zgc:114188 – Small ribosomal subunit protein eS17, Danio rerio

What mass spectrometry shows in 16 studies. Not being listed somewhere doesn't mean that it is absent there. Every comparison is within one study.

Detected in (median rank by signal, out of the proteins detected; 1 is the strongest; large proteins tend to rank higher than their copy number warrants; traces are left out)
• larval trunk — rank 180 of 5700 (1 study)
• gut — rank 81 of 480 (1 study)
• PAC2 cells — rank 300 of 6400 (1 study)
• liver — rank 330 of 3000 (2 studies, 260 to 390)
• embryo — rank 340 of 2700 (4 studies, 220 to 2000)
• eye — rank 360 of 2700 (1 study)
• endothelial cells — rank 430 of 2000 (1 study)
• larva — rank 750 of 6000 (1 study)
• testis — rank 340 of 1100 (1 study)
• gastrointestinal tract — rank 490 of 1700 (1 study)
• sperm — rank 1200 of 4700 (1 study)
• heart — rank 770 of 1200 (1 study)

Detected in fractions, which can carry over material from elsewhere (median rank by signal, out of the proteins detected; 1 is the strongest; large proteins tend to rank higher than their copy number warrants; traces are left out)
• lens, cortex — rank 190 of 1600 (1 study)
• lens, nucleus — rank 290 of 1500 (1 study)

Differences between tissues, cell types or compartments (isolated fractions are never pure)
• lens nucleus vs lens cortex, in lens of adult wild-type AB zebrafish: 1.8x lower (n=3)